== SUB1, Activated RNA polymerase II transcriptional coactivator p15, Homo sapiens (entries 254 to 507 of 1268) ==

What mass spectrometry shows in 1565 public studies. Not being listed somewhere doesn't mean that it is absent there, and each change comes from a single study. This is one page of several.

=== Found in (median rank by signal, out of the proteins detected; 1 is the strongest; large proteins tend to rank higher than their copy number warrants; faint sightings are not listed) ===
  T-ALL cells [no. 440 of 4800 (2 studies, 230 to 640)]
  adipose-derived stem cells [no. 350 of 3100 (1 study)]
  OVCAR-8 cells [no. 490 of 6000 (3 studies, 190 to 910)]
  medulloblastoma [no. 560 of 7700 (2 studies, 440 to 670)]
  HEK293T cells [no. 450 of 5100 (48 studies, middle half 270 to 740)]
  exocrine pancreas [no. 490 of 5800 (2 studies, 180 to 790)]
  H9 embryonic stem cells [no. 430 of 4600 (1 study)]
  MKN cells [no. 300 of 2200 (1 study)]
  ovarian tumor [no. 550 of 7300 (3 studies, 470 to 710)]
  patient-derived tumoroids [no. 520 of 6600 (1 study)]
  COR-L24 cells [no. 600 of 8500 (1 study)]
  dermal lymphatic endothelial cells [no. 440 of 4600 (1 study)]
  A549 cells (Homo sapiens with Influenza A virus) [no. 550 of 7100 (4 studies, 370 to 1100)]
  MRC-5 cells [no. 450 of 4700 (2 studies, 210 to 690)]
  RERF-LC-KJ cells [no. 370 of 3300 (1 study)]
  skin fibroblasts [no. 440 of 4400 (7 studies, 220 to 820)]
  aortic smooth muscle cells [no. 480 of 5300 (1 study)]
  mammary xenograft tumor (Homo sapiens with Mus musculus) [no. 600 of 8100 (1 study)]
  RCC4 cells [no. 540 of 6300 (1 study)]
  pancreatic neuroendocrine neoplasm [no. 560 of 7000 (1 study)]
  MDA-MB-468 cells [no. 510 of 5600 (5 studies, 430 to 1000)]
  C3A cells [no. 400 of 3400 (1 study)]
  HL-60 cells [no. 460 of 4600 (6 studies, 66 to 1000)]
  Calu-3 cells (Homo sapiens with Severe acute respiratory syndrome coronavirus 2) [no. 590 of 7400 (4 studies, 280 to 820)]
  olfactory mucosa [no. 400 of 3300 (1 study)]
  HK-2 cells [no. 470 of 4600 (2 studies, 390 to 550)]
  SUP-T1 cells [no. 360 of 2700 (2 studies, 140 to 580)]
  EA.hy926 cells [no. 620 of 7900 (2 studies, 350 to 890)]
  umbilical vein endothelial cells [no. 450 of 4100 (6 studies, 280 to 970)]
  PLB-985 cells [no. 540 of 5900 (1 study)]
  H4 cells [no. 500 of 5100 (1 study)]
  iPSC-derived podocytes [no. 410 of 3400 (1 study)]
  cardiac organoids [no. 510 of 5200 (2 studies, 260 to 760)]
  tumor [no. 560 of 6200 (1 study)]
  SK-N-BE(2) cells [no. 570 of 6600 (2 studies, 220 to 920)]
  rectal cancer [no. 450 of 4000 (1 study)]
  RD cells (Homo sapiens with Enterovirus A71) [no. 360 of 2600 (1 study)]
  3D bone model [no. 410 of 3300 (1 study)]
  A549 cells [no. 560 of 6200 (32 studies, middle half 440 to 720)]
  NCI-H838 cells [no. 400 of 3100 (1 study)]
  MNT-1 cells [no. 550 of 5800 (2 studies, 320 to 780)]
  UT-7 cells [no. 560 of 5900 (1 study)]
  induced pluripotent stem cells [no. 610 of 7000 (20 studies, middle half 460 to 1200)]
  PNT1A cells [no. 540 of 5300 (1 study)]
  ME-1 cells [no. 560 of 5800 (1 study)]
  OVCAR-3 cells [no. 640 of 7300 (3 studies, 180 to 2800)]
  pancreatic ductal adenocarcinoma cells [no. 280 of 1400 (1 study)]
  GAMG cells [no. 620 of 7000 (2 studies, 370 to 880)]
  MDA-MB-231 cells [no. 480 of 4100 (40 studies, middle half 360 to 810)]
  JSQ-3 cells [no. 430 of 3300 (1 study)]
  iPSC-derived neurons [no. 620 of 6800 (6 studies, 320 to 1200)]
  pancreatic cancer cell lines [no. 440 of 3500 (1 study)]
  EOL-1 cells [no. 580 of 5900 (1 study)]
  BE(2)-C cells [no. 560 of 5400 (2 studies, 460 to 650)]
  KGN cells [no. 480 of 4100 (3 studies, 450 to 860)]
  glioma stem cells [no. 640 of 7000 (3 studies, 540 to 850)]
  CD34+ bone marrow cells [no. 490 of 4100 (1 study)]
  epidermal keratinocytes [no. 380 of 2600 (2 studies, 310 to 460)]
  neuroblastoma cells [no. 300 of 1600 (3 studies, 280 to 600)]
  cervical squamous cell carcinoma cells [no. 610 of 6300 (1 study)]
  urothelial tumoroids [no. 470 of 3800 (1 study)]
  22Rv1 cells [no. 540 of 5100 (9 studies, middle half 430 to 830)]
  hepatocyte-like cells [no. 440 of 3300 (1 study)]
  medulloblastoma tumor [no. 700 of 8300 (1 study)]
  MD55A3 cells [no. 680 of 7700 (1 study)]
  NCI-H1650 cells [no. 450 of 3300 (1 study)]
  intestinal organoid monolayers (Homo sapiens with microbial community) [no. 620 of 6300 (1 study)]
  mammary epithelial and breast cancer cell lines [no. 510 of 4300 (1 study)]
  valve interstitial cells [no. 670 of 7600 (1 study)]
  MCF7-TR cells [no. 280 of 1300 (1 study)]
  trophectoderm stem cells [no. 430 of 3000 (1 study)]
  gingival crevicular fluid (Homo sapiens with microbial community) [no. 390 of 2500 (1 study)]
  fibroblasts (Homo sapiens with Human betaherpesvirus 5) [no. 650 of 6900 (1 study)]
  H460 cells [no. 540 of 4800 (2 studies, 280 to 800)]
  SIG-M5 cells [no. 600 of 5800 (1 study)]
  Huh7 xenograft tumor (Homo sapiens with Mus musculus) [no. 520 of 4400 (1 study)]
  MDA-MB-415 cells [no. 500 of 4000 (1 study)]
  breast tumor [no. 450 of 3200 (9 studies, middle half 390 to 600)]
  endometrial organoids [no. 260 of 1100 (1 study)]
  bone marrow mesenchymal progenitor cells [no. 460 of 3500 (1 study)]
  SK-OV-3 cells [no. 460 of 3400 (6 studies, 170 to 580)]
  tumor-associated macrophages [no. 540 of 4700 (2 studies, 180 to 910)]
  C1R cells [no. 380 of 2200 (1 study)]
  SW480 cells [no. 660 of 6700 (8 studies, middle half 410 to 740)]
  RD cells [no. 710 of 7700 (2 studies, 500 to 920)]
  skin tumor [no. 480 of 3500 (2 studies, 290 to 670)]
  occipital artery [no. 530 of 4200 (1 study)]
  MCF-7 cells [no. 530 of 4200 (34 studies, middle half 240 to 660)]
  Huh7 cells (Homo sapiens with SARS coronavirus) [no. 660 of 6500 (1 study)]
  786-O cells [no. 360 of 1900 (2 studies, 340 to 380)]
  neural stem cell spheroids [no. 430 of 2600 (1 study)]
  colon [no. 490 of 3500 (10 studies, middle half 380 to 600)]
  AsPC-1 cells [no. 520 of 4000 (3 studies, 490 to 760)]
  BEAS-2B cells [no. 420 of 2500 (3 studies, 140 to 890)]
  MCF10A cells [no. 560 of 4500 (10 studies, middle half 370 to 700)]
  blood neutrophils [no. 490 of 3500 (10 studies, middle half 370 to 720)]
  DAOY cells [no. 640 of 5900 (2 studies, 490 to 790)]
  HaCaT cells (Homo sapiens with Human alphaherpesvirus 1) [no. 640 of 5800 (1 study)]
  T24 cells [no. 460 of 3000 (3 studies, 12 to 1300)]
  KM12 cells [no. 620 of 5500 (2 studies, 460 to 780)]
  PC-3 and PC-3M cells [no. 430 of 2600 (1 study)]
  aortic endothelial cells [no. 660 of 6100 (2 studies, 380 to 940)]
  olfactory neuroepithelial cells [no. 460 of 2900 (1 study)]
  BPH1 cells [no. 340 of 1600 (1 study)]
  Panc-1 cells [no. 640 of 5600 (8 studies, middle half 430 to 1100)]
  TIG-3 cells [no. 700 of 6700 (1 study)]
  SKM-1 cells [no. 660 of 6000 (1 study)]
  SET-2 cells [no. 660 of 5900 (1 study)]
  testicular peritubular cells [no. 430 of 2600 (2 studies, 350 to 510)]
  mesangial cells [no. 710 of 6800 (1 study)]
  HK-2 cells (Homo sapiens with Severe acute respiratory syndrome coronavirus 2) [no. 560 of 4300 (1 study)]
  brain organoids (Homo sapiens with Oropouche virus) [no. 620 of 5200 (1 study)]
  LPS141 cells [no. 700 of 6600 (1 study)]
  WM-266-4 cells [no. 420 of 2500 (1 study)]
  HCT116 cells [no. 610 of 5100 (34 studies, middle half 500 to 730)]
  prostate tumor xenograft [no. 330 of 1500 (1 study)]
  hepatic stellate cells [no. 690 of 6400 (1 study)]
  embryonic stem cells [no. 730 of 7100 (6 studies, 320 to 1600)]
  pericytes [no. 700 of 6500 (1 study)]
  Huh7 cells (Homo sapiens with Severe acute respiratory syndrome coronavirus 2) [no. 670 of 5900 (2 studies, 520 to 810)]
  KYSE-270 cells [no. 790 of 8300 (1 study)]
  Caki-1 cells [no. 410 of 2200 (3 studies, 110 to 640)]
  melanoma [no. 750 of 7300 (3 studies, 330 to 1100)]
  prostate [no. 440 of 2500 (4 studies, 410 to 1100)]
  HUVEC [no. 680 of 6000 (7 studies, 290 to 1100)]
  CD34+ hematopoietic stem/progenitor cells [no. 740 of 7000 (1 study)]
  KG-1a cells [no. 680 of 6000 (1 study)]
  LS174T cells [no. 610 of 4700 (2 studies, 440 to 770)]
  CuFi-5 cells [no. 540 of 3700 (1 study)]
  BJ-5ta cells [no. 710 of 6400 (1 study)]
  coronary artery endothelial cells [no. 610 of 4700 (3 studies, 350 to 1100)]
  embryoid bodies [no. 760 of 7200 (1 study)]
  ileum [no. 530 of 3500 (1 study)]
  high-grade glioma [no. 520 of 3500 (2 studies, 280 to 770)]
  oral squamous cell carcinoma tissue [no. 370 of 1700 (1 study)]
  cortical organoids [no. 620 of 4800 (5 studies, 210 to 940)]
  SU.86.86 cells [no. 800 of 7900 (1 study)]
  tumor pericytes [no. 670 of 5600 (1 study)]
  MRC-5 cells (Homo sapiens with Simian adenovirus Y25 with Severe acute respiratory syndrome coronavirus 2) [no. 690 of 5900 (1 study)]
  temporal artery [no. 580 of 4200 (1 study)]
  THP-1 macrophages (Homo sapiens with Vaccinia virus) [no. 770 of 7200 (1 study)]
  UMRC-2 cells [no. 440 of 2400 (1 study)]
  RKO cells [no. 660 of 5200 (9 studies, middle half 550 to 820)]
  HMC3 cells [no. 820 of 8100 (2 studies, 570 to 1100)]
  KM12L4a cells [no. 680 of 5600 (1 study)]
  293T cells [no. 670 of 5400 (2 studies, 430 to 910)]
  iPSC-derived microglia [no. 630 of 4800 (4 studies, 380 to 670)]
  DKFZ-BT40 cells [no. 690 of 5600 (1 study)]
  HFE cells [no. 380 of 1700 (1 study)]
  HPNE cells [no. 640 of 4900 (1 study)]
  ovarian carcinoma [no. 610 of 4400 (1 study)]
  imBMEP-A cells [no. 550 of 3500 (1 study)]
  cerebral organoids [no. 680 of 5400 (9 studies, middle half 440 to 770)]
  striatum [no. 270 of 840 (1 study)]
  induced neurons [no. 710 of 5900 (5 studies, 260 to 2000)]
  2102Ep cells [no. 520 of 3200 (1 study)]
  H4 neuroglioma cells [no. 550 of 3500 (1 study)]
  tonsil [no. 560 of 3600 (2 studies, 180 to 940)]
  MKN45 cells [no. 460 of 2400 (1 study)]
  SiHa cells [no. 350 of 1400 (1 study)]
  esophageal epithelium [no. 470 of 2500 (1 study)]
  SNU-C5 cells (Homo sapiens with Escherichia coli) [no. 900 of 9100 (1 study)]
  HBEC3-KT cells [no. 640 of 4600 (1 study)]
  H1688 cells [no. 440 of 2200 (1 study)]
  Caco-2 cells [no. 630 of 4500 (7 studies, 330 to 1400)]
  OCI-AML5 cells [no. 730 of 5900 (1 study)]
  Kasumi-1 cells [no. 640 of 4500 (3 studies, 200 to 710)]
  A549 cells (Homo sapiens with Severe acute respiratory syndrome coronavirus 2) [no. 610 of 4100 (4 studies, 420 to 850)]
  urothelial tumor cells [no. 580 of 3700 (1 study)]
  gingiva [no. 360 of 1400 (1 study)]
  stem cell-derived islets [no. 660 of 4700 (1 study)]
  MM6 cells [no. 740 of 5900 (1 study)]
  fibroblasts [no. 730 of 5700 (6 studies, 420 to 840)]
  dermal fibroblasts [no. 700 of 5300 (10 studies, middle half 560 to 800)]
  colon mucosa [no. 590 of 3700 (4 studies, 500 to 760)]
  colon cancer cells [no. 760 of 6100 (1 study)]
  hematopoietic stem cells [no. 570 of 3500 (1 study)]
  peripheral blood AML blasts [no. 720 of 5500 (1 study)]
  cancer cell lines [no. 810 of 6900 (2 studies, 590 to 1000)]
  SNU-C5 cells [no. 870 of 8000 (1 study)]
  HD-MB03 cells [no. 640 of 4300 (2 studies, 330 to 960)]
  iPSC-derived cardiac cells [no. 810 of 6800 (1 study)]
  ML-2 cells [no. 750 of 5800 (1 study)]
  HFFF-TERT fibroblasts (Homo sapiens with Human betaherpesvirus 5) [no. 830 of 7000 (2 studies, 630 to 1000)]
  SKOV3-IP1 cells [no. 780 of 6300 (1 study)]
  bile duct [no. 520 of 2800 (2 studies, 270 to 760)]
  uterine fluid [no. 490 of 2400 (1 study)]
  intestine [no. 460 of 2200 (1 study)]
  SK-HEP-1 cells [no. 600 of 3600 (1 study)]
  iPSC-derived neural cells [no. 910 of 8300 (1 study)]
  SK-MEL-2 cells [no. 810 of 6600 (1 study)]
  lateral ganglionic eminence [no. 280 of 770 (1 study)]
  ovary [no. 600 of 3600 (2 studies, 330 to 870)]
  circulating osteoprogenitor cells [no. 530 of 2900 (1 study)]
  HEL92.1.7 cells [no. 760 of 5800 (1 study)]
  pancreatic cancer cells [no. 790 of 6300 (3 studies, 180 to 820)]
  fibroblasts (Homo sapiens with Murine respirovirus) [no. 860 of 7300 (1 study)]
  WPMY-1 cells [no. 560 of 3100 (1 study)]
  HT-1080 cells [no. 710 of 5000 (5 studies, 260 to 970)]
  NCI-H292 cells [no. 450 of 2000 (1 study)]
  NUGC cells [no. 480 of 2200 (1 study)]
  JeKo-1 cells [no. 750 of 5500 (1 study)]
  U-87 MG cells [no. 730 of 5200 (4 studies, 440 to 1700)]
  astrocytes (Homo sapiens with Human immunodeficiency virus 1 with Severe acute respiratory syndrome coronavirus 2) [no. 760 of 5600 (1 study)]
  KBM-7 cells [no. 880 of 7500 (1 study)]
  RS4;11 cells [no. 770 of 5800 (1 study)]
  ARPE-19 cells [no. 820 of 6600 (2 studies, 400 to 1200)]
  HFFF-TERT fibroblasts [no. 840 of 6900 (2 studies, 730 to 960)]
  colorectal cancer organoids [no. 810 of 6200 (3 studies, 370 to 830)]
  thyroid gland [no. 650 of 4000 (3 studies, 280 to 920)]
  granulosa cells [no. 650 of 4000 (4 studies, 160 to 1700)]
  Huh7 cells (Homo sapiens with Zika virus) [no. 440 of 1800 (1 study)]
  jejunal mucosa [no. 830 of 6400 (1 study)]
  astrocytes (Homo sapiens with Severe acute respiratory syndrome coronavirus 2) [no. 770 of 5600 (1 study)]
  A549-ACE2 cells [no. 780 of 5700 (3 studies, 670 to 870)]
  SCC61 cells [no. 600 of 3300 (1 study)]
  kidney tubulointerstitium [no. 860 of 6800 (1 study)]
  TT cells [no. 940 of 8100 (1 study)]
  KG-1 cells [no. 820 of 6000 (1 study)]
  NALM-6 cells [no. 960 of 8100 (1 study)]
  kidney tubular epithelial cells [no. 1000 of 9200 (1 study)]
  esophagus [no. 620 of 3400 (5 studies, 190 to 930)]
  podocytes [no. 550 of 2700 (2 studies, 470 to 630)]
  monocyte-derived dendritic cells [no. 490 of 2100 (1 study)]
  monocyte-derived macrophages [no. 760 of 5000 (8 studies, middle half 500 to 1100)]
  cardiac fibroblasts [no. 610 of 3200 (2 studies, 380 to 830)]
  HLE-B3 cells [no. 730 of 4600 (1 study)]
  cerebellar white matter [no. 320 of 890 (1 study)]
  HFFF-TERT fibroblasts (Homo sapiens with Vaccinia virus) [no. 900 of 6900 (2 studies, 800 to 1000)]
  skin mast cells [no. 580 of 2900 (1 study)]
  colon submucosa/wall [no. 590 of 3000 (1 study)]
  PeTa cells [no. 650 of 3700 (1 study)]
  lung [no. 610 of 3200 (10 studies, middle half 470 to 730)]
  lung tumor [no. 750 of 4700 (5 studies, 290 to 1400)]
  amniotic fluid cells [no. 560 of 2700 (1 study)]
  A549-hACE2 cells [no. 890 of 6700 (1 study)]
  medial ganglionic eminence [no. 300 of 760 (1 study)]
  MEL202 R625G-DEG cells [no. 970 of 7900 (1 study)]
  dorsolateral prefrontal cortex [no. 580 of 2800 (1 study)]
  OECM-1 cells [no. 900 of 6700 (1 study)]
  Mono-Mac-6 cells [no. 850 of 6000 (1 study)]
  Patu-T cells [no. 580 of 2800 (1 study)]
  HPAC cells [no. 540 of 2400 (3 studies, 310 to 730)]
  SK-N-BE(2) cells (Homo sapiens with Human alphaherpesvirus 3) [no. 820 of 5600 (1 study)]
  neutrophils [no. 610 of 3100 (4 studies, 280 to 1200)]
  A549-ACE2 cells (Homo sapiens with Severe acute respiratory syndrome coronavirus 2) [no. 830 of 5700 (3 studies, 620 to 920)]
  nasal mucosa [no. 540 of 2400 (2 studies, 360 to 730)]
  gastric cancer cell lines [no. 960 of 7500 (1 study)]
  CFPAC-1 cells [no. 530 of 2200 (2 studies, 480 to 580)]
  Hep3B2.1-7 cells [no. 920 of 6600 (1 study)]
  iPSC-derived macrophages [no. 760 of 4500 (4 studies, 280 to 4000)]
  lymph node [no. 510 of 2000 (1 study)]
  hCMEC/D3 cells [no. 840 of 5500 (2 studies, 240 to 1400)]
  vertebra bone marrow [no. 840 of 5400 (1 study)]